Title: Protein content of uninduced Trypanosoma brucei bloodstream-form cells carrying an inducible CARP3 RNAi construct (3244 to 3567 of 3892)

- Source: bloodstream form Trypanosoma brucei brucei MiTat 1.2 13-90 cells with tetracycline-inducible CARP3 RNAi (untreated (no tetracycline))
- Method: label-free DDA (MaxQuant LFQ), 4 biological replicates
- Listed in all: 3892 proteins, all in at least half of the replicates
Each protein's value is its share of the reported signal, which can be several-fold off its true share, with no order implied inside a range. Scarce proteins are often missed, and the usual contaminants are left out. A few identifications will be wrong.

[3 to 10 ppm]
gene,protein_id,protein_name
Tb11.01.2730,Tb11.01.2730,C2 domain-containing protein
Tb11.02.5410b,Tb11.02.5410,"ubiquitin activating enzyme, putative"
Tb11.02.5430b,Tb11.02.5430,Uncharacterized protein
Tb11.v5.0406,Tb11.v5.0406.1-p1,"glycerol uptake protein, putative"
Tb11.v5.0485,Tb11.v5.0485.1-p1,"hypothetical protein, conserved"
Tb11.v5.0562,Tb11.v5.0562.1-p1,"Molybdopterin guanine dinucleotide synthesis protein B, putative"
Tb11.v5.0581,Tb11.v5.0581.1-p1,"Sec8 exocyst complex component specific domain/Invariant surface glycoprotein, putative"
Tb927.1.1610,Tb927.1.1610,Uncharacterized protein
Tb927.1.1720,Tb927.1.1720,"cyclophilin 15, putative"
Tb927.1.1820,Tb927.1.1820,PIN domain-containing protein
Tb927.1.1980,Tb927.1.1980,"protein transport protein YIF1, putative"
Tb927.1.3810,Tb927.1.3810,Uncharacterized protein
Tb927.1.3880,Tb927.1.3880,"Fusaric acid resistance protein-like, putative"
Tb927.1.4220,Tb927.1.4220.1:mRNA-p1,"Ydr279p protein family (RNase H2 complex component), putative"
Tb927.10.10170,Tb927.10.10170:mRNA-p1,"pre-mRNA splicing factor 46, putative"
Tb927.10.10700,Tb927.10.10700:mRNA-p1,splicing factor Prp31
Tb927.10.10800,Tb927.10.10800:mRNA-p1,"palmitoyl acyltransferase 2, putative"
Tb927.10.11410,Tb927.10.11410:mRNA-p1,"hypothetical protein, conserved"
Tb927.10.11600,Tb927.10.11600:mRNA-p1,"hypothetical protein, conserved"
Tb927.10.12640,Tb927.10.12640:mRNA-p1,"chaperone protein DnaJ, putative"
Tb927.10.13230,Tb927.10.13230:mRNA-p1,"hypothetical protein, conserved"
Tb927.10.13240,Tb927.10.13240:mRNA-p1,"hypothetical protein, conserved"
Tb927.10.13270,Tb927.10.13270:mRNA-p1,"Periodic tryptophan protein 2 homolog, putative"
Tb927.10.13520,Tb927.10.13520:mRNA-p1,"Zn-finger in Ran binding protein and others/FYVE zinc finger, putative"
Tb927.10.13740,Tb927.10.13740:mRNA-p1,"synaptotagmin, putative"
Tb927.10.14080,Tb927.10.14080:mRNA-p1,"RNA-binding protein 27, putative"
Tb927.10.14480,Tb927.10.14480:mRNA-p1,"hypothetical protein, conserved"
Tb927.10.14640,Tb927.10.14640:mRNA-p1,"Rtf2 RING-finger, putative"
Tb927.10.14720,Tb927.10.14720:mRNA-p1,peroxin 13
Tb927.10.1580,Tb927.10.1580:mRNA-p1,MICOS complex subunit MIC10-1
Tb927.10.1660,Tb927.10.1660:mRNA-p1,"hypothetical protein, conserved"
Tb927.10.2180,Tb927.10.2180:mRNA-p1,"Rtr1/RPAP2 family, putative"
Tb927.10.2200,Tb927.10.2200:mRNA-p1,"hypothetical protein, conserved"
Tb927.10.2510,Tb927.10.2510:mRNA-p1,"hypothetical protein, conserved"
Tb927.10.2670,Tb927.10.2670:mRNA-p1,"hypothetical protein, conserved"
Tb927.10.2720,Tb927.10.2720:mRNA-p1,"hypothetical protein, conserved"
Tb927.10.2750,Tb927.10.2750:mRNA-p1,deoxyhypusine synthase
Tb927.10.2760,Tb927.10.2760:mRNA-p1,"ATPase family associated with various cellular activities (AAA), putative"
Tb927.10.2790,Tb927.10.2790:mRNA-p1,"Conserved oligomeric complex COG6, putative"
Tb927.10.2910,Tb927.10.2910:mRNA-p1,splicing factor PTSR1 interacting protein
Tb927.10.3100,Tb927.10.3100:mRNA-p1,"glycerol-3-phosphate acyltransferase, putative"
Tb927.10.3430,Tb927.10.3430:mRNA-p1,"hypothetical protein, conserved"
Tb927.10.3590,Tb927.10.3590:mRNA-p1,"hypothetical protein, conserved"
Tb927.10.4070,Tb927.10.4070:mRNA-p1,"hypothetical protein, conserved"
Tb927.10.4290,Tb927.10.4290:mRNA-p1,"hypothetical protein, conserved"
Tb927.10.4320,Tb927.10.4320:mRNA-p1,"hypothetical protein, conserved"
Tb927.10.5080,Tb927.10.5080:mRNA-p1,GPI transamidase component Tta2
Tb927.10.5280,Tb927.10.5280:mRNA-p1,"pre-mRNA splicing factor ATP-dependent RNA helicase, putative"
Tb927.10.530,Tb927.10.530:mRNA-p1,"Plasma-membrane choline transporter, putative"
Tb927.10.5310,Tb927.10.5310:mRNA-p1,"SNF1-related protein kinases, putative"
Tb927.10.5510,Tb927.10.5510:mRNA-p1,"endonuclease/exonuclease/phosphatase, putative"
Tb927.10.5660,Tb927.10.5660:mRNA-p1,"heat shock protein, putative"
Tb927.10.5920,Tb927.10.5920:mRNA-p1,"hypothetical protein, conserved"
Tb927.10.6690,Tb927.10.6690:mRNA-p1,protein tyrosine phosphatase 1
Tb927.10.6750,Tb927.10.6750:mRNA-p1,"Plasma-membrane choline transporter, putative"
Tb927.10.7050,Tb927.10.7050:mRNA-p1,"chromatin assembly factor 1 subunit B, putative"
Tb927.10.7430,Tb927.10.7430:mRNA-p1,"GTP-binding protein, putative"
Tb927.10.7730,Tb927.10.7730:mRNA-p1,"Domain of unknown function (DUF4496), putative"
Tb927.10.7750,Tb927.10.7750:mRNA-p1,"hypothetical protein, conserved"
Tb927.10.7780,Tb927.10.7780:mRNA-p1,Mitogen-activated protein kinase KFR1
Tb927.10.7830,Tb927.10.7830:mRNA-p1,"hypothetical protein, conserved"
Tb927.10.8110,Tb927.10.8110:mRNA-p1,"Protein of unknown function (DUF2453), putative"
Tb927.10.8140,Tb927.10.8140:mRNA-p1,"EVE domain containing protein, putative"
Tb927.10.8180,Tb927.10.8180:mRNA-p1,"hypothetical protein, conserved"
Tb927.10.820,Tb927.10.820:mRNA-p1,"hypothetical protein, conserved"
Tb927.10.8860,Tb927.10.8860:mRNA-p1,"hypothetical protein, conserved"
Tb927.10.8880,Tb927.10.8880:mRNA-p1,RNA interference factor 4
Tb927.10.9140,Tb927.10.9140:mRNA-p1,"FAD dependent oxidoreductase, putative"
Tb927.10.9160,Tb927.10.9160:mRNA-p1,"Cyclin 12, L-type"
Tb927.10.9660,Tb927.10.9660:mRNA-p1,"Splicing factor CRN, putative"
Tb927.11.10110,Tb927.11.10110:mRNA-p1,"actin-like protein, putative"
Tb927.11.10130,Tb927.11.10130:mRNA-p1,"hypothetical protein, conserved"
Tb927.11.10280,Tb927.11.10280:mRNA-p1,"metallo-peptidase, Clan MC, Family M14, putative"
Tb927.11.1040,Tb927.11.1040:mRNA-p1,TFIIF-like transcription factor subunit 1
Tb927.11.10640,Tb927.11.10640:mRNA-p1,"DNA-(apurinic or apyrimidinic site) lyase, putative"
Tb927.11.10730,Tb927.11.10730:mRNA-p1,"SWI/SNF-related helicase, putative"
Tb927.11.1080,Tb927.11.1080:mRNA-p1,Nucleolar protein 60
Tb927.11.11000,Tb927.11.11000:mRNA-p1,"Calponin homology (CH) domain containing protein, putative"
Tb927.11.11120,Tb927.11.11120:mRNA-p1,"hypothetical protein, conserved"
Tb927.11.11350,Tb927.11.11350:mRNA-p1,"hypothetical protein, conserved"
Tb927.11.11530,Tb927.11.11530:mRNA-p1,"histone acetyltransferase, putative"
Tb927.11.11610,Tb927.11.11610:mRNA-p1,"Cactus-binding C-terminus of cactin protein, putative"
Tb927.11.12090,Tb927.11.12090:mRNA-p1,"endonuclease III, putative"
Tb927.11.12190,Tb927.11.12190:mRNA-p1,"FHA domain containing protein, putative"
Tb927.11.12250,Tb927.11.12250:mRNA-p1,DNA replication licensing factor MCM4
Tb927.11.12260,Tb927.11.12260:mRNA-p1,"hypothetical protein, conserved"
Tb927.11.12430,Tb927.11.12430:mRNA-p1,"cell division cycle phosphatase 14, putative"
Tb927.11.12920,Tb927.11.12920:mRNA-p1,"hypothetical protein, conserved"
Tb927.11.13340,Tb927.11.13340:mRNA-p1,"hypothetical protein, conserved"
Tb927.11.13460,Tb927.11.13460:mRNA-p1,"hypothetical protein, conserved"
Tb927.11.1350,Tb927.11.1350:mRNA-p1,"calcium uniporter protein, mitochondrial"
Tb927.11.13660,Tb927.11.13660:mRNA-p1,"hypothetical protein, conserved"
Tb927.11.13680,Tb927.11.13680:mRNA-p1,"hypothetical protein, conserved"
Tb927.11.13770,Tb927.11.13770:mRNA-p1,"LEM3 (ligand-effect modulator 3) family / CDC50 family, putative"
Tb927.11.13810,Tb927.11.13810:mRNA-p1,"ATP- dependent RNA helicase, putative"
Tb927.11.13900,Tb927.11.13900:mRNA-p1,Centrin-5
Tb927.11.13930,Tb927.11.13930:mRNA-p1,"U3 small nucleolar ribonucleoprotein protein IMP3, putative"
Tb927.11.14230,Tb927.11.14230:mRNA-p1,"Vps23 core domain containing protein, putative"
Tb927.11.14380,Tb927.11.14380:mRNA-p1,kinetoplast polyadenylation/uridylation factor 2
Tb927.11.15070,Tb927.11.15070:mRNA-p1,Basal body protein
Tb927.11.15400,Tb927.11.15400:mRNA-p1,"synaptobrevin, putative"
Tb927.11.15490,Tb927.11.15490:mRNA-p1,"Tb-291 membrane associated protein, putative"
Tb927.11.1550,Tb927.11.1550:mRNA-p1,"XRN 5-3 exonuclease N-terminus, putative"
Tb927.11.15650,Tb927.11.15650:mRNA-p1,terminal uridylyltransferase 4
Tb927.11.15740,Tb927.11.15740:mRNA-p1,"hypothetical protein, conserved"
Tb927.11.15770,Tb927.11.15770:mRNA-p1,"hypothetical protein, conserved"
Tb927.11.16040,Tb927.11.16040:mRNA-p1,"prefoldin subunit, putative"
Tb927.11.16050,Tb927.11.16050:mRNA-p1,"CS domain/TPR repeat, putative"
Tb927.11.16230,Tb927.11.16230:mRNA-p1,"hypothetical protein, conserved"
Tb927.11.16470,Tb927.11.16470:mRNA-p1,SUMO-interacting motif-containing protein
Tb927.11.16630,Tb927.11.16630:mRNA-p1,"major facilitator superfamily, putative"
Tb927.11.16790,Tb927.11.16790:mRNA-p1,mitogen-activated protein kinase
Tb927.11.1730,Tb927.11.1730:mRNA-p1,hypothetical protein
Tb927.11.2220,Tb927.11.2220:mRNA-p1,"hypothetical protein, conserved"
Tb927.11.3260,Tb927.11.3260:mRNA-p1,"mitochondrial DNA polymerase I protein D, putative"
Tb927.11.3680,Tb927.11.3680:mRNA-p1,"calmodulin, putative"
Tb927.11.3840,Tb927.11.3840:mRNA-p1,"hypothetical protein, conserved"
Tb927.11.3930,Tb927.11.3930:mRNA-p1,"hypothetical protein, conserved"
Tb927.11.4220,Tb927.11.4220:mRNA-p1,"palmitoyl acyltransferase 6, putative"
Tb927.11.4650,Tb927.11.4650.1:mRNA-p1,"Mitochondrial ribosomal protein L52, kinetoplast ribosomal PPR-repeat containing protein 13"
Tb927.11.4810,Tb927.11.4810:mRNA-p1,"hypothetical protein, conserved"
Tb927.11.4890,Tb927.11.4890:mRNA-p1,Cap-specific mRNA (nucleoside-2-O-)-methyltransferase
Tb927.11.4930,Tb927.11.4930:mRNA-p1,"Phosducin, putative"
Tb927.11.5250,Tb927.11.5250:mRNA-p1,"hypothetical protein, conserved"
Tb927.11.5270,Tb927.11.5270:mRNA-p1,"ubiquitin carboxyl-terminal hydrolase, putative"
Tb927.11.5360,Tb927.11.5360:mRNA-p1,"aldo/keto reductase, putative"
Tb927.11.5550,Tb927.11.5550:mRNA-p1,DNA polymerase theta
Tb927.11.6080,Tb927.11.6080:mRNA-p1,"hypothetical protein, conserved"
Tb927.11.6410,Tb927.11.6410:mRNA-p1,regulator of nonsense transcripts 2
Tb927.11.6520,Tb927.11.6520:mRNA-p1,"hypothetical protein, conserved"
Tb927.11.6570,Tb927.11.6570:mRNA-p1,"Nodulin-like, putative"
Tb927.11.6620,Tb927.11.6620:mRNA-p1,Nucleolar protein 47
Tb927.11.7940,Tb927.11.7940:mRNA-p1,"calmodulin, putative"
Tb927.11.8320,Tb927.11.8320:mRNA-p1,"hypothetical protein, conserved"
Tb927.11.8930,Tb927.11.8930:mRNA-p1,"D123, putative"
Tb927.11.9080,Tb927.11.9080:mRNA-p1,Nucleolar protein 136
Tb927.11.9690,Tb927.11.9690:mRNA-p1,Spindle pole body protein 1
Tb927.11.9830,Tb927.11.9830:mRNA-p1,"LSU ribosomal protein, mitochondrial, putative"
Tb927.2.1920,Tb927.2.1920:mRNA-p1,"expression site-associated gene 5 (ESAG5) protein, putative"
Tb927.2.4400,Tb927.2.4400:mRNA-p1,"SSU ribosomal protein, mitochondrial, putative"
Tb927.3.1550,Tb927.3.1550:mRNA-p1,"Rab3 GTPase-activating protein catalytic subunit, putative"
Tb927.3.2010,Tb927.3.2010:mRNA-p1,"hypothetical protein, conserved"
Tb927.3.2200,Tb927.3.2200:mRNA-p1,"TPR repeat, putative"
Tb927.3.2330,Tb927.3.2330:mRNA-p1,kinetoplastid kinetochore protein 17
Tb927.3.2350,Tb927.3.2350:mRNA-p1,"hypothetical protein, conserved"
Tb927.3.2410,Tb927.3.2410:mRNA-p1,Peroxisome biogenesis factor 10
Tb927.3.2660,Tb927.3.2660:mRNA-p1,"TatD related DNase, putative"
Tb927.3.2820,Tb927.3.2820:mRNA-p1,"TFIIF-stimulated CTD phosphatase, putative"
Tb927.3.3150,Tb927.3.3150:mRNA-p1,"hypothetical protein, conserved"
Tb927.3.3250,Tb927.3.3250:mRNA-p1,"hypothetical protein, conserved"
Tb927.3.3480,Tb927.3.3480:mRNA-p1,"U2 small nuclear ribonucleoprotein B, putative"
Tb927.3.3650,Tb927.3.3650:mRNA-p1,"hypothetical protein, conserved"
Tb927.3.4390,Tb927.3.4390:mRNA-p1,dihydrolipoamide dehydrogenase
Tb927.3.4670,Tb927.3.4670:mRNA-p1,"cdc2-related kinase 10, putative"
Tb927.3.4700,Tb927.3.4700.2-p1,"Domain of unknown function (DUF4379), putative"
Tb927.3.4860,Tb927.3.4860:mRNA-p1,mitogen-activated protein kinase kinase 1
Tb927.3.5280,Tb927.3.5280:mRNA-p1,"spliceosome-associated protein 49, putative"
Tb927.3.5290,Tb927.3.5290:mRNA-p1,"hypothetical protein, conserved"
Tb927.3.5330,Tb927.3.5330:mRNA-p1,centaurin beta 5
Tb927.3.5400,Tb927.3.5400:mRNA-p1,"serine/threonine protein kinase RIO1, putative"
Tb927.3.880,Tb927.3.880:mRNA-p1,"Ankyrin repeats (3 copies), putative"
Tb927.3.920,Tb927.3.920:mRNA-p1,"hypothetical protein, conserved"
Tb927.4.1070,Tb927.4.1070:mRNA-p1,Mitochondrial ribosomal protein L13
Tb927.4.1140,Tb927.4.1140:mRNA-p1,"phosphatidylinositol 4-kinase, putative"
Tb927.4.1160,Tb927.4.1160:mRNA-p1,"hypothetical protein, conserved"
Tb927.4.1580,Tb927.4.1580:mRNA-p1,"WW domain containing protein, putative"
Tb927.4.1940,Tb927.4.1940:mRNA-p1,"WD domain, G-beta repeat, putative"
Tb927.4.1970,Tb927.4.1970:mRNA-p1,"Domain of unknown function DUF21, putative"
Tb927.4.2140,Tb927.4.2140:mRNA-p1,Component of motile flagella 8
Tb927.4.2930,Tb927.4.2930:mRNA-p1,"OsmC-like protein, putative"
Tb927.4.310,Tb927.4.310:mRNA-p1,"SPRY domain/HECT-domain (ubiquitin-transferase), putative"
Tb927.4.3190,Tb927.4.3190:mRNA-p1,"ubiquitin-conjugating enzyme E2, putative"
Tb927.4.3410,Tb927.4.3410:mRNA-p1,"selenoprotein, putative"
Tb927.4.3430,Tb927.4.3430:mRNA-p1,"hypothetical protein, conserved"
Tb927.4.3900,Tb927.4.3900:mRNA-p1,"hypothetical protein, conserved"
Tb927.4.3910,Tb927.4.3910:mRNA-p1,"Kinesin-13 4a, putative"
Tb927.4.400,Tb927.4.400:mRNA-p1,Double RNA binding domain protein 7
Tb927.4.4110,Tb927.4.4110:mRNA-p1,"hypothetical protein, conserved"
Tb927.4.4160,Tb927.4.4160:mRNA-p1,RNA editing mediator complex protein 5
Tb927.4.4340,Tb927.4.4340:mRNA-p1,"Domain of unknown function (DUF4498), putative"
Tb927.4.5050,Tb927.4.5050:pseudogenic_transcript-p1,"dihydrolipoamide dehydrogenase, pseudogene, putative"
Tb927.4.5100,Tb927.4.5100:mRNA-p1,"Endoplasmic Reticulum-Golgi Intermediate Compartment (ERGIC)/Endoplasmic reticulum vesicle transporter, putative"
Tb927.4.770,Tb927.4.770:mRNA-p1,"ubiquitin-protein ligase, putative"
Tb927.4.790,Tb927.4.790:mRNA-p1,"hypothetical protein, conserved"
Tb927.5.1870,Tb927.5.1870:mRNA-p1,"Fidgetin, putative"
Tb927.5.1910,Tb927.5.1910:mRNA-p1,"hypothetical protein, conserved"
Tb927.5.2100,Tb927.5.2100:mRNA-p1,"RNA-binding protein, putative"
Tb927.5.2160,Tb927.5.2160:mRNA-p1,conserved protein
Tb927.5.2400,Tb927.5.2400:mRNA-p1,"Peptidase C19, ubiquitin carboxyl-terminal hydrolase, putative"
Tb927.5.2660,Tb927.5.2660:mRNA-p1,"NUC130/3NT domain/SDA1, putative"
Tb927.5.291b,Tb927.5.291b,"variant surface glycoprotein (VSG)-related, putative"
Tb927.5.300b,Tb927.5.300b,"2-oxoglutarate (2OG) and Fe(II)-dependent oxygenase superfamily protein, putative"
Tb927.5.3410,Tb927.5.3410:mRNA-p1,Mitochondrial ribosomal protein L9
Tb927.5.3550,Tb927.5.3550:mRNA-p1,"hypothetical protein, conserved"
Tb927.5.3630,Tb927.5.3630:mRNA-p1,"hypothetical protein, conserved"
Tb927.5.3860,Tb927.5.3860:mRNA-p1,"tubulin tyrosine ligase, putative"
Tb927.5.3960,Tb927.5.3960:mRNA-p1,"arginine N-methyltransferase, type I"
Tb927.5.4080,Tb927.5.4080:mRNA-p1,"hypothetical protein, conserved"
Tb927.5.4090,Tb927.5.4090:mRNA-p1,FGR1 oncogene partner-like protein
Tb927.5.4120,Tb927.5.4120:mRNA-p1,"LSU ribosomal protein, mitochondrial, putative"
Tb927.5.420,Tb927.5.420:mRNA-p1,"invariant surface glycoprotein, putative"
Tb927.5.4310,Tb927.5.4310:mRNA-p1,"GTP-binding protein, putative"
Tb927.5.4610,Tb927.5.4610:pseudogenic_transcript-p1,"variant surface glycoprotein-related protein, frameshift"
Tb927.5.860,Tb927.5.860:mRNA-p1,"Selenoprotein T, putative"
Tb927.6.1070,Tb927.6.1070:mRNA-p1,"hypothetical protein, conserved"
Tb927.6.1160,Tb927.6.1160:mRNA-p1,"leucine-rich repeat protein (LRRP), putative"
Tb927.6.1610,Tb927.6.1610:mRNA-p1,"ribosomal RNA adenine dimethylase family protein, conserved"
Tb927.6.1670,Tb927.6.1670:pseudogenic_transcript-p1,PAB-dependent poly(A)-specific ribonuclease subunit PAN2 (pseudogene)
Tb927.6.1780,Tb927.6.1780:mRNA-p1,"mitogen activated protein kinase 4, putative"
Tb927.6.1910,Tb927.6.1910:mRNA-p1,"hypothetical protein, conserved"
Tb927.6.2020,Tb927.6.2020:mRNA-p1,Bardet-Biedl syndrome 2 protein
Tb927.6.2150,Tb927.6.2150:mRNA-p1,"cell division cycle protein 16 homolog, putative"
Tb927.6.2370,Tb927.6.2370:mRNA-p1,"ubiquitin-protein ligase, putative"
Tb927.6.2440,Tb927.6.2440:mRNA-p1,"Mo25-like, putative"
Tb927.6.2840,Tb927.6.2840:mRNA-p1,"Serine/threonine-protein kinase RIO2, putative"
Tb927.6.2900,Tb927.6.2900:mRNA-p1,dendritic cell-derived IFNG-induced protein
Tb927.6.3010,Tb927.6.3010:mRNA-p1,"PH domain containing protein, putative"
Tb927.6.3110,Tb927.6.3110:mRNA-p1,"cdc2-related protein kinase 11, putative"
Tb927.6.3330,Tb927.6.3330:mRNA-p1,"hypothetical protein, conserved"
Tb927.6.3690,Tb927.6.3690:mRNA-p1,"pre-mRNA cleavage complex II Clp1-like, conserved"
Tb927.6.3990,Tb927.6.3990:mRNA-p1,"hypothetical protein, conserved"
Tb927.6.4100,Tb927.6.4100:mRNA-p1,"hypothetical protein, conserved"
Tb927.6.4170,Tb927.6.4170:mRNA-p1,"hypothetical protein, conserved"
Tb927.6.4200,Tb927.6.4200:mRNA-p1,"LSU ribosomal protein, mitochondrial, putative"
Tb927.6.4220,Tb927.6.4220:mRNA-p1,mitogen-activated protein kinase 5
Tb927.6.4230,Tb927.6.4230:mRNA-p1,"hypothetical protein, conserved"
Tb927.6.4360,Tb927.6.4360:mRNA-p1,"hypothetical protein, conserved"
Tb927.6.440,Tb927.6.440:mRNA-p1,haptoglobin-hemoglobin receptor
Tb927.6.4470,A5HNV6,Inactive S-adenosylmethionine decarboxylase prozyme
Tb927.6.4540,Tb927.6.4540:mRNA-p1,"3-hydroxy-3-methylglutaryl-CoA reductase, putative"
Tb927.6.730,Tb927.6.730:mRNA-p1,"hypothetical protein, conserved"
Tb927.6.890,Tb927.6.890:mRNA-p1,"hypothetical protein, conserved"
Tb927.7.1490,Tb927.7.1490:mRNA-p1,"hypothetical protein, conserved"
Tb927.7.1620,Tb927.7.1620:mRNA-p1,"Cleavage factor I 25 kDa subunit, putative"
Tb927.7.2410,Tb927.7.2410:mRNA-p1,"Dynamin family, putative"
Tb927.7.3090,Tb927.7.3090:mRNA-p1,"Galactose oxidase, central domain containing protein, putative"
Tb927.7.3380,Tb927.7.3380:mRNA-p1,"Ribosomal L28e protein family/Mak16 protein C-terminal region, putative"
Tb927.7.3640,Tb927.7.3640:mRNA-p1,"hypothetical protein, conserved"
Tb927.7.3790,Tb927.7.3790:mRNA-p1,"ras-like small GTPase, putative"
Tb927.7.3860,Tb927.7.3860:mRNA-p1,"PQ loop repeat, putative"
Tb927.7.4330,Tb927.7.4330:mRNA-p1,"Iguana/Dzip1-like DAZ-interacting protein N-terminal, putative"
Tb927.7.450,Tb927.7.450:mRNA-p1,"Golgi complex component 7 (COG7), putative"
Tb927.7.4580,Tb927.7.4580:mRNA-p1,"Cornifin (SPRR) family, putative"
Tb927.7.4960,Tb927.7.4960:mRNA-p1,"hypothetical protein, conserved"
Tb927.7.5080,Tb927.7.5080:mRNA-p1,ATP-NAD kinase-like protein
Tb927.7.5290,Tb927.7.5290:mRNA-p1,"hypothetical protein, conserved"
Tb927.7.540,Tb927.7.540:mRNA-p1,"chaperone protein DnaJ, putative"
Tb927.7.5430,Tb927.7.5430:mRNA-p1,"hypothetical protein, conserved"
Tb927.7.550,Tb927.7.550:mRNA-p1,"WD domain, G-beta repeat, putative"
Tb927.7.5610,Tb927.7.5610:mRNA-p1,"hypothetical protein, conserved"
Tb927.7.5730,Tb927.7.5730:mRNA-p1,"hypothetical protein, conserved"
Tb927.7.5850,Tb927.7.5850:mRNA-p1,"hypothetical protein, conserved"
Tb927.7.5890,Tb927.7.5890:mRNA-p1,"hypothetical protein, conserved"
Tb927.7.5940,Tb927.7.5940:mRNA-p1,Protein Associated with Differentiation
Tb927.7.6080,Tb927.7.6080:mRNA-p1,"receptor-type adenylate cyclase GRESAG 4, putative"
Tb927.7.6550,Tb927.7.6550:mRNA-p1,"hypothetical protein, conserved"
Tb927.7.6570,Tb927.7.6570:mRNA-p1,Enriched in surface-labeled proteome protein 17
Tb927.7.6950,Tb927.7.6950:mRNA-p1,"hypothetical protein, conserved"
Tb927.7.6960,Tb927.7.6960.2:mRNA-p1,"ubiquitin-conjugating enzyme E2, putative"
Tb927.7.7160,Tb927.7.7160:mRNA-p1,"kinetoplastid-specific dual specificity phosphatase, putative"
Tb927.7.7280,Tb927.7.7280:mRNA-p1,"RNA-binding protein, putative"
Tb927.7.7360,Tb927.7.7360:mRNA-p1,cdc2-related kinase 2
Tb927.7.750,Tb927.7.750:mRNA-p1,"hypothetical protein, conserved"
Tb927.7.800,Tb927.7.800:mRNA-p1,RNA editing mediator complex protein 3
Tb927.8.1150,Tb927.8.1150:mRNA-p1,kinetoplastid kinetochore protein 9
Tb927.8.1490,Tb927.8.1490:mRNA-p1,"Protein of unknown function (DUF1674), putative"
Tb927.8.1720,Tb927.8.1720:mRNA-p1,"phosphatidylglycerolphosphate synthase, mitochondrial"
Tb927.8.2560,Tb927.8.2560:mRNA-p1,"spliceosomal U5 snRNP-specific protein, putative"
Tb927.8.2720,Tb927.8.2720:mRNA-p1,"Putative serine esterase (DUF676), putative"
Tb927.8.2800,Tb927.8.2800:mRNA-p1,"hypothetical protein, conserved"
Tb927.8.3050,Tb927.8.3050:mRNA-p1,"Chitobiase/beta-hexosaminidase C-terminal domain containing protein, putative"
Tb927.8.3540,Tb927.8.3540,Trans-sialidase
Tb927.8.4120,Tb927.8.4120:mRNA-p1,"zinc finger protein family member, putative"
Tb927.8.4290,Tb927.8.4290:mRNA-p1,"Ribosome biogenesis protein Nop16, putative"
Tb927.8.4690,Tb927.8.4690:mRNA-p1,"hypothetical protein, conserved"
Tb927.8.4880,Tb927.8.4880:mRNA-p1,DNA polymerase alpha catalytic subunit
Tb927.8.5040,Tb927.8.5040:mRNA-p1,"EMG1/NEP1 methyltransferase, putative"
Tb927.8.5220,Tb927.8.5220:mRNA-p1,"hypothetical protein, conserved"
Tb927.8.5240,Tb927.8.5240:mRNA-p1,"Domain of unknown function DUF221, putative"
Tb927.8.5320,Tb927.8.5320:mRNA-p1,"hypothetical protein, conserved"
Tb927.8.5490,Tb927.8.5490:mRNA-p1,"Nucleolar protein,Nop52, putative"
Tb927.8.5560,Tb927.8.5560:mRNA-p1,"NADH dehydrogenase (ubiquinone) 1 beta subcomplex subunit, putative"
Tb927.8.5730,Tb927.8.5730:mRNA-p1,"STE20-like serine/threonine-protein kinase 1, putative"
Tb927.8.5890,Tb927.8.5890:mRNA-p1,histone chaperone ASF1B
Tb927.8.595,Tb927.8.595:mRNA-p1,hypothetical protein
Tb927.8.5970,Tb927.8.5970:mRNA-p1,"Cullin 5, putative"
Tb927.8.5990,Tb927.8.5990:mRNA-p1,"NLE (NUC135) domain/WD domain, G-beta repeat, putative"
Tb927.8.6870,Tb927.8.6870:mRNA-p1,"hypothetical protein, conserved"
Tb927.8.7780,Tb927.8.7780:mRNA-p1,"hypothetical protein, conserved"
Tb927.8.7960,Tb927.8.7960:mRNA-p1,hypothetical protein
Tb927.8.8050,Tb927.8.8050:mRNA-p1,Nucleoporin NUP75
Tb927.9.10160,Tb927.9.10160:mRNA-p1,MICOS complex subunit MIC60
Tb927.9.10580,Tb927.9.10580:mRNA-p1,"3-demethylubiquinone-9 3-methyltransferase, putative"
Tb927.9.10680,Tb927.9.10680:mRNA-p1,"RNA polymerase III RPC4, putative"
Tb927.9.10880,Tb927.9.10880:mRNA-p1,"hypothetical protein, conserved"
Tb927.9.12040,Tb927.9.12040:mRNA-p1,cap-specific 2-O-methyltransferase
Tb927.9.12380,Tb927.9.12380:mRNA-p1,"Histidine phosphatase superfamily (branch 1), putative"
Tb927.9.12480,Tb927.9.12480:mRNA-p1,"dynein light chain type 1, putative"
Tb927.9.13225,Tb927.9.13225:mRNA-p1,hypothetical protein
Tb927.9.14070,Tb927.9.14070:mRNA-p1,"short-chain dehydrogenase, putative"
Tb927.9.14130,Tb927.9.14130:mRNA-p1,"hypothetical protein, conserved"
Tb927.9.14410,Tb927.9.14410:mRNA-p1,"RNA 3-terminal phosphate cyclase, putative"
Tb927.9.15030,Tb927.9.15030:mRNA-p1,"DNA polymerase epsilon subunit B, putative"
Tb927.9.15400,Tb927.9.15400:mRNA-p1,"ankyrin-repeat protein, putative"
Tb927.9.2160,Tb927.9.2160:mRNA-p1,"hypothetical protein, conserved"
Tb927.9.2220,Tb927.9.2220:mRNA-p1,"SUMO1/Ulp2, putative"
Tb927.9.2630,Tb927.9.2630:mRNA-p1,"hypothetical protein, conserved"
Tb927.9.3080,Tb927.9.3080:mRNA-p1,"hypothetical protein, conserved"
Tb927.9.3480,Tb927.9.3480:mRNA-p1,U5Cwc21 small nuclear ribonucleoprotein
Tb927.9.3580,Tb927.9.3580:mRNA-p1,"hypothetical protein, conserved"
Tb927.9.3800,Tb927.9.3800:mRNA-p1,kinetoplastid kinetochore protein 18
Tb927.9.4290,Tb927.9.4290:mRNA-p1,"hypothetical protein, conserved"
Tb927.9.4360,Tb927.9.4360:mRNA-p1,"RNA-editing ligase 1, mitochondrial"
Tb927.9.4660,Tb927.9.4660:mRNA-p1,"hypothetical protein, conserved"
Tb927.9.4940,Tb927.9.4940:mRNA-p1,"presenilin-like aspartic peptidase, putative"
Tb927.9.5170,Tb927.9.5170:mRNA-p1,"phosphomevalonate kinase protein, putative"
Tb927.9.5260,Tb927.9.5260:mRNA-p1,"ERAD-associated E3 ubiquitin-protein ligase HRD1, putative"
Tb927.9.5490,Tb927.9.5490:mRNA-p1,"cation transporter, putative"
Tb927.9.6010,Tb927.9.6010:mRNA-p1,"DNA repair protein Rad9, putative"
Tb927.9.6710,Tb927.9.6710:mRNA-p1,"kynurenine 3-monooxygenase, putative"
Tb927.9.6720,Tb927.9.6720:mRNA-p1,"Putative methyltransferase, putative"
Tb927.9.7260,Tb927.9.7260:mRNA-p1,"phytanoyl-CoA dioxygenase (PhyH), putative"
Tb927.9.8815,Tb927.9.8815:mRNA-p1,hypothetical protein
Tb927.9.9120,Tb927.9.9120:mRNA-p1,"tRNA (guanine-N(7)-)-methyltransferase, putative"